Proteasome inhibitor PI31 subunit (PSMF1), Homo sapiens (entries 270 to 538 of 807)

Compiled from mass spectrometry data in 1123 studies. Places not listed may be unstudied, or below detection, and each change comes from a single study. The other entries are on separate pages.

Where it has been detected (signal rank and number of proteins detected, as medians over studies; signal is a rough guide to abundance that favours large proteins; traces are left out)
MV4-11 cells | rank 2000 of 6300 (6 studies, 1300 to 3100)
visceral adipose tissue | rank 980 of 1600 (1 study)
CFPAC-1 cells | rank 1100 of 2100 (1 study)
luminal progenitor cells | rank 1900 of 5800 (1 study)
NB4 cells | rank 1700 of 4900 (2 studies, 1400 to 2100)
PNT1A cells | rank 1800 of 5300 (1 study)
RCC4 cells | rank 2000 of 6300 (1 study)
BJ fibroblasts | rank 1200 of 2500 (1 study)
sputum | rank 1200 of 2200 (2 studies, 1000 to 1300)
iPSC-derived cardiomyocyte differentiation culture | rank 1600 of 4400 (1 study)
MNT-1 cells | rank 1900 of 5800 (2 studies, 1900 to 2000)
drain fluid | rank 960 of 1500 (1 study)
colon organoids | rank 2200 of 7500 (1 study)
bronchial epithelial cells (Homo sapiens with Severe acute respiratory syndrome-related coronavirus) | rank 1800 of 5400 (1 study)
soleus muscle | rank 1700 of 4700 (2 studies, 840 to 2600)
A431/CCKBR cells | rank 1500 of 3500 (1 study)
left ventricle | rank 1800 of 5000 (5 studies, 1700 to 2500)
lung | rank 1500 of 3400 (7 studies, 1000 to 4300)
ovarian tumor | rank 2200 of 7300 (3 studies, 1600 to 2200)
LUHMES cells | rank 1700 of 4700 (2 studies, 1200 to 2300)
embryonic stem cells | rank 2200 of 7200 (5 studies, 2000 to 5000)
OCI cells | rank 1400 of 2900 (1 study)
RPE1 cells | rank 1600 of 3800 (4 studies, 1300 to 1800)
microglia | rank 2200 of 7200 (1 study)
HT-1080 cells | rank 1800 of 5000 (5 studies, 1800 to 2600)
pancreatic neuroendocrine neoplasm | rank 2100 of 7000 (1 study)
meibomian gland carcinoma cells | rank 1600 of 3800 (1 study)
left ventricle myocardium | rank 1300 of 2700 (2 studies)
dermal fibroblasts | rank 1900 of 5700 (8 studies, middle half 1300 to 2300)
293T cells | rank 1900 of 5400 (2 studies, 1800 to 2000)
heart left ventricle | rank 2100 of 6800 (2 studies, 2000 to 2200)
SK-MEL-28 cells | rank 2100 of 7000 (2 studies, 1900 to 2400)
colon submucosa/wall | rank 1400 of 3000 (1 study)
bronchial epithelial cells (Homo sapiens with Severe acute respiratory syndrome coronavirus 2) | rank 1900 of 5400 (1 study)
HMy2.C1R cells | rank 2300 of 7700 (1 study)
pancreatic tumor | rank 2200 of 7600 (3 studies, 1800 to 3400)
CCRF-CEM cells | rank 1600 of 3600 (1 study)
A375R cells | rank 1900 of 5600 (1 study)
MUTZ-3 cells | rank 1700 of 4200 (1 study)
LNCaP AI cells | rank 2100 of 6700 (1 study)
LGG275 astrocytoma cells | rank 1900 of 5300 (1 study)
dental pulp stem cells | rank 1700 of 4400 (1 study)
monocyte-derived macrophages | rank 2000 of 5700 (5 studies, 1800 to 2100)
B-ALL cells | rank 1100 of 1800 (1 study)
SK-N-SH cells (Homo sapiens with Severe acute respiratory syndrome coronavirus 2) | rank 1800 of 4600 (1 study)
SK-MEL-239 cells | rank 1800 of 4700 (1 study)
Huh7 cells (Homo sapiens with Severe acute respiratory syndrome coronavirus 2) | rank 2000 of 5900 (2 studies, 1300 to 2600)
femoral artery | rank 1600 of 3600 (1 study)
keratinocytes | rank 1700 of 4100 (6 studies, 1300 to 2600)
Huh7 cells (Homo sapiens with Dengue virus) | rank 1100 of 1800 (1 study)
pancreatic ductal adenocarcinoma xenograft (Homo sapiens with Mus musculus) | rank 1400 of 2800 (1 study)
NCI-H23 cells | rank 2000 of 6100 (2 studies, 1200 to 2800)
HAP1 cells | rank 2200 of 7100 (10 studies, middle half 1700 to 2700)
HMEC-1 cells | rank 1500 of 3300 (1 study)
skin organoid epidermis | rank 2200 of 7100 (1 study)
interventricular septum | rank 1900 of 5400 (1 study)
H460 cells | rank 1800 of 4800 (2 studies, 1500 to 2100)
peripheral blood mononuclear cells | rank 2000 of 6100 (4 studies, 1800 to 2600)
KM12 cells | rank 2000 of 5500 (2 studies, 1900 to 2000)
cartilage chondrocytes | rank 1500 of 3100 (1 study)
A549 cells (Homo sapiens with Severe acute respiratory syndrome coronavirus 2) | rank 1700 of 4100 (4 studies, 1300 to 2600)
HFE cells | rank 1100 of 1700 (1 study)
colorectal tumor | rank 1700 of 4000 (5 studies, 1600 to 1900)
Hs 766T cells | rank 1200 of 2100 (1 study)
SK-MEL-2 cells | rank 2100 of 6600 (1 study)
PANC-1 and stellate cell co-culture | rank 1200 of 2000 (1 study)
induced regulatory T cells | rank 1600 of 3500 (1 study)
kidney tubular epithelial cells | rank 2600 of 9200 (1 study)
A431 cells | rank 2400 of 7900 (3 studies, 610 to 2700)
iPS cells | rank 1700 of 3800 (4 studies, 1500 to 1800)
macrophages | rank 1600 of 3600 (2 studies, 1400 to 1800)
duodenum | rank 1000 of 1500 (1 study)
A549-ACE2 cells | rank 2000 of 5700 (3 studies, 1000 to 2800)
infrarenal aorta | rank 1300 of 2300 (1 study)
C1R cells | rank 1300 of 2200 (1 study)
SD-1 cells | rank 2000 of 5700 (1 study)
cerebral cortex | rank 2000 of 5500 (5 studies, 1300 to 3500)
blood neutrophils | rank 1700 of 3900 (8 studies, middle half 970 to 2100)
heart | rank 1800 of 4300 (2 studies, 1000 to 2500)
platelets | rank 1500 of 3300 (6 studies, 1000 to 2300)
DAOY cells | rank 2100 of 5900 (2 studies, 1100 to 3100)
skin-derived mast cells | rank 1700 of 4100 (1 study)
BxPC-3 cells | rank 1600 of 3300 (3 studies, 1500 to 1600)
LS1034 cells | rank 2400 of 7900 (1 study)
activated CD4+ T cells | rank 1600 of 3400 (1 study)
exocrine pancreas parenchyma | rank 2100 of 5900 (1 study)
low-grade serous ovarian cancer cells | rank 1600 of 3400 (1 study)
primary hepatocytes | rank 2000 of 5400 (2 studies, 1800 to 2200)
thymus | rank 1500 of 3100 (1 study)
liver | rank 1900 of 4800 (17 studies, middle half 1700 to 2200)
intermediate monocytes | rank 1800 of 4100 (1 study)
HepAD38 cells | rank 1800 of 4400 (1 study)
MKN cells | rank 1300 of 2200 (1 study)
esophagus | rank 2100 of 5800 (3 studies, 1300 to 3000)
GAMG cells | rank 2300 of 7000 (2 studies, 1800 to 2800)
dermal microvascular endothelial cells | rank 2300 of 6700 (2 studies, 1300 to 3300)
AML blasts | rank 2100 of 5800 (2 studies, 1800 to 2400)
AGS cells | rank 2000 of 5300 (3 studies, 690 to 2300)
thyroid gland | rank 1800 of 4100 (2 studies, 1700 to 1800)
skin fibroblasts | rank 1900 of 4500 (6 studies, 1200 to 3200)
SU-DIPGXIII cells | rank 1400 of 2600 (1 study)
olfactory bulb | rank 1500 of 3000 (2 studies, 1200 to 1800)
MCF-7 cells | rank 2100 of 5900 (23 studies, middle half 1600 to 2800)
tumor interstitial fluid | rank 1300 of 2200 (1 study)
organotypic epidermis | rank 2300 of 6700 (1 study)
prostate cancer cells | rank 2600 of 8400 (2 studies, 1700 to 3400)
HCT116 cells | rank 2100 of 5800 (27 studies, middle half 1800 to 2700)
SUIT-2 cells | rank 1300 of 2100 (1 study)
MIA PaCa-2 cells | rank 2000 of 5200 (11 studies, middle half 1200 to 2500)
U937 cells | rank 2100 of 5400 (6 studies, 1100 to 2600)
HMC3 cells | rank 2500 of 8100 (2 studies, 2400 to 2700)
breast tumor | rank 1800 of 3900 (4 studies, 1200 to 2100)
A549-ACE2 cells (Homo sapiens with Severe acute respiratory syndrome coronavirus 2) | rank 2100 of 5700 (3 studies, 940 to 2600)
BT40 cells | rank 1900 of 4600 (1 study)
brainstem organoids | rank 1600 of 3000 (1 study)
peripheral blood AML blasts | rank 2100 of 5500 (1 study)
A549 cells (Homo sapiens with Simian adenovirus Y25 with Severe acute respiratory syndrome coronavirus 2) | rank 2300 of 6400 (1 study)
Panc-1 cells | rank 2200 of 5900 (7 studies, 1200 to 3300)
iPSC-derived myoblasts | rank 2200 of 5700 (1 study)
white matter | rank 1700 of 3600 (3 studies, 1100 to 3200)
CD8+ T cells | rank 1500 of 2800 (2 studies, 1200 to 1800)
ALL-SIL cells | rank 1700 of 3300 (1 study)
SET-2 cells | rank 2200 of 5900 (1 study)
ME-1 cells | rank 2200 of 5800 (1 study)
Caki-1 cells | rank 1400 of 2200 (1 study)
kidney organoids | rank 1800 of 3800 (2 studies, 1600 to 2000)
ventricular zone | rank 1500 of 2600 (1 study)
oral squamous cell carcinoma | rank 2000 of 4600 (1 study)
peripheral blood leukemia cells | rank 2200 of 5600 (3 studies, 1700 to 2300)
trophoblast stem cells | rank 2100 of 5200 (2 studies, 2000 to 2200)
PeTa cells | rank 1800 of 3700 (1 study)
ovary | rank 1800 of 3600 (2 studies, 1000 to 2500)
Kasumi-1 cells | rank 2100 of 5200 (2 studies, 1900 to 2400)
dermal lymphatic endothelial cells | rank 2000 of 4600 (1 study)
umbilical cord blood | rank 1400 of 2200 (1 study)
2-cell embryo | rank 2300 of 6100 (1 study)
SK-OV-3 cells | rank 1900 of 4400 (4 studies, 960 to 2100)
RERF-LC-KJ cells | rank 1700 of 3300 (1 study)
right ventricle myocardium | rank 1500 of 2600 (1 study)
enteroids | rank 2300 of 6300 (1 study)
hippocampus | rank 1900 of 4200 (3 studies, 1900 to 2000)
MDA-MB-231 cells | rank 2100 of 4900 (26 studies, middle half 1800 to 2500)
NLF cells | rank 1800 of 3600 (1 study)
kidney cortex | rank 2300 of 6200 (1 study)
PL-21 cells | rank 2300 of 5700 (1 study)
OVCAR-8 cells | rank 2400 of 6300 (2 studies, 1600 to 3100)
iPSC-derived neuronal cells | rank 2600 of 7600 (1 study)
WM239A cells | rank 2500 of 7200 (1 study)
EBC-1 cells | rank 2500 of 7100 (1 study)
colon | rank 2000 of 4300 (6 studies, 1000 to 2200)
U-87 MG cells | rank 2700 of 7900 (2 studies, 2200 to 3100)
Hep3B2.1-7 cells | rank 2400 of 6600 (1 study)
substantia nigra | rank 2100 of 5000 (2 studies, 1900 to 2300)
P12-ICHIKAWA cells | rank 1700 of 3300 (1 study)
RKO cells | rank 2100 of 4700 (8 studies, middle half 1500 to 2300)
SNU-C5 cells (Homo sapiens with Escherichia coli) | rank 2900 of 9100 (1 study)
cultured adipocytes | rank 2300 of 6000 (1 study)
esophageal epithelium | rank 1500 of 2500 (1 study)
breast | rank 2300 of 5900 (3 studies, 1200 to 3200)
LN-229 cells | rank 1600 of 2900 (1 study)
CD4+CCR6+ T cells | rank 2100 of 5000 (1 study)
mammary epithelial and breast cancer cell lines | rank 2000 of 4300 (1 study)
SQ20B cells | rank 1700 of 3200 (1 study)
left atrium | rank 2200 of 5300 (1 study)
MKN45 cells | rank 1500 of 2400 (1 study)
RS4;11 cells | rank 2300 of 5800 (1 study)
myotubes | rank 1800 of 3500 (2 studies, 1200 to 2400)
cardiac organoids | rank 1900 of 3900 (1 study)
U1 cells (Homo sapiens with Human immunodeficiency virus 1) | rank 2500 of 6400 (1 study)
myoblasts | rank 1600 of 2700 (2 studies, 1200 to 2000)
cerebellum | rank 1900 of 3700 (5 studies, 1700 to 2000)
EOL-1 cells | rank 2400 of 5900 (1 study)
KG-1a cells | rank 2400 of 6000 (1 study)
skin tumor | rank 2500 of 6500 (1 study)
HSB-2 cells | rank 1800 of 3300 (1 study)
iPSC-derived cardiomyocytes | rank 2400 of 6200 (5 studies, 1200 to 3700)
bone marrow mesenchymal stem cells | rank 2000 of 4000 (3 studies, 880 to 2000)
myocardium | rank 1600 of 2800 (1 study)
NCH82 cells | rank 1600 of 2600 (1 study)
temporal cortex | rank 2100 of 4800 (2 studies, 1400 to 2900)
A673 cells | rank 2400 of 5900 (2 studies, 2300 to 2500)
BE(2)-C cells | rank 2300 of 5400 (2 studies)
SK-N-BE(2) cells | rank 2500 of 6600 (2 studies, 1500 to 3500)
H1688 cells | rank 1400 of 2200 (1 study)
iPSC-derived microglia | rank 2500 of 6500 (3 studies, 1900 to 4000)
cancer cell lines | rank 2600 of 6900 (2 studies, 2200 to 3000)
colon goblet cells | rank 2600 of 6800 (1 study)
hepatocytes | rank 2000 of 4100 (5 studies, 1700 to 3400)
adipose-derived stem cells | rank 1700 of 3100 (1 study)
DKFZ-BT40 cells | rank 2400 of 5600 (1 study)
PEER cells | rank 1800 of 3400 (1 study)
SNU-C5 cells | rank 2800 of 8000 (1 study)
Mono-Mac-6 cells | rank 2400 of 6000 (1 study)
synovial membrane | rank 2600 of 7000 (1 study)
AC16 cells (Homo sapiens with Severe acute respiratory syndrome coronavirus 2) | rank 2100 of 4400 (1 study)
urothelial cells | rank 2700 of 7500 (1 study)
MM6 cells | rank 2400 of 5900 (1 study)
rectal cancer | rank 2000 of 4000 (1 study)
cultured cancer cells | rank 2900 of 8300 (1 study)
lung tumor | rank 2200 of 4700 (5 studies, 1300 to 2600)
SiHa cells (Homo sapiens with Human papillomavirus type 16) | rank 2000 of 3900 (1 study)
KARPAS-45 cells | rank 1800 of 3400 (1 study)
H441 cells | rank 2800 of 7700 (2 studies, 2000 to 3600)
NB1 cells | rank 2900 of 8300 (2 studies, 1900 to 4000)
SIG-M5 cells | rank 2400 of 5800 (1 study)
H4 cells | rank 2300 of 5100 (1 study)
pancreatic stroma | rank 2300 of 5300 (1 study)
Panc 10.05 cells | rank 2400 of 5500 (1 study)
HEL cells | rank 2400 of 5500 (1 study)
paraganglioma | rank 1900 of 3500 (1 study)
testis | rank 2400 of 5700 (1 study)
low-density neutrophils | rank 1800 of 3200 (1 study)
Capan-2 cells | rank 1900 of 3600 (2 studies, 1300 to 2600)
colon mucosa | rank 2000 of 3700 (4 studies, 1400 to 3000)
vertebra bone marrow | rank 2400 of 5400 (1 study)
brain microvascular endothelial cells | rank 2300 of 4900 (5 studies, 2000 to 2400)
HPAF-II cells | rank 1700 of 2700 (3 studies, 480 to 2200)
urothelial cells (Homo sapiens with BK polyomavirus) | rank 2800 of 7500 (1 study)
JSQ-3 cells | rank 1900 of 3300 (1 study)
lung microvascular endothelial cells | rank 2200 of 4600 (1 study)
frontal cortex | rank 2000 of 3900 (4 studies, 1400 to 2300)
umbilical vein endothelial cells | rank 2500 of 5900 (3 studies, 2000 to 2500)
OECM-1 cells | rank 2700 of 6700 (1 study)
intestinal organoid monolayers (Homo sapiens with microbial community) | rank 2600 of 6300 (1 study)
adipose tissue mast cells | rank 1800 of 3000 (1 study)
right atrium | rank 2400 of 5200 (2 studies, 2200 to 2500)
pleura | rank 2500 of 5500 (1 study)
NBL-S cells | rank 2100 of 3900 (1 study)
Calu-3 cells (Homo sapiens with Severe acute respiratory syndrome coronavirus 2) | rank 2800 of 7400 (4 studies, 1400 to 4100)
CD34+ hematopoietic stem/progenitor cells | rank 2800 of 7000 (1 study)
pelvis bone marrow | rank 2500 of 5500 (1 study)
PLB-985 cells | rank 2600 of 5900 (1 study)
OMM2.3 cells | rank 1900 of 3300 (1 study)
iPSC-derived macrophages | rank 2200 of 4500 (4 studies, 1700 to 2500)
placental villi (Homo sapiens with Zika virus) | rank 1900 of 3200 (1 study)
Calu-3 cells | rank 2900 of 7400 (2 studies, 1400 to 4400)
circulating osteoprogenitor cells | rank 1800 of 2900 (1 study)
AML cells | rank 2600 of 5800 (4 studies, 820 to 3600)
HPB-ALL cells | rank 1900 of 3200 (1 study)
ovarian carcinoma | rank 2200 of 4400 (1 study)
HBLAK cells | rank 1700 of 2400 (1 study)
midbrain organoids | rank 2200 of 4400 (2 studies, 1600 to 2800)
iPSC-derived retinal pigment epithelium | rank 2900 of 7600 (1 study)
glioblastoma stem cells | rank 2000 of 3400 (1 study)
hepatocyte spheroids | rank 1900 of 3200 (3 studies, 1700 to 2000)
MOLT-16 cells | rank 2000 of 3400 (1 study)
NT2-D1 cells | rank 2400 of 4800 (1 study)
2102Ep cells | rank 1900 of 3200 (1 study)
meninges | rank 1700 of 2400 (1 study)
AsPC-1 cells | rank 2800 of 6700 (1 study)
placental villi | rank 1900 of 3200 (1 study)
alveolar type 2 epithelial cells | rank 1700 of 2600 (1 study)
iris | rank 1800 of 2800 (1 study)
stem cell-derived cardiomyocyte aggregates | rank 2200 of 4000 (1 study)
KG-1 cells | rank 2700 of 6000 (1 study)
foreskin fibroblasts | rank 2100 of 3900 (2 studies, 1900 to 2400)
D283 Med cells | rank 3400 of 9600 (1 study)
occipital artery | rank 2200 of 4200 (1 study)
cervical squamous cell carcinoma cells | rank 2700 of 6300 (1 study)
cortical organoids | rank 2400 of 4900 (3 studies, 1800 to 3100)
BT-20 cells | rank 2700 of 6000 (2 studies, 1000 to 4300)
LPS141 cells | rank 2800 of 6600 (1 study)
Huh7 cells (Homo sapiens with MERS coronavirus) | rank 2900 of 6900 (1 study)
Burkitt lymphoma tumor | rank 2400 of 4900 (1 study)
cancer-associated fibroblasts | rank 2900 of 6700 (2 studies, 2400 to 3300)
MDA-MB-231-LM2 cells | rank 2600 of 5600 (1 study)
HPNE cells | rank 2500 of 4900 (1 study)
fibroblasts | rank 2900 of 6800 (5 studies, 1700 to 4800)
1BR3-hTERT cells | rank 3000 of 7400 (1 study)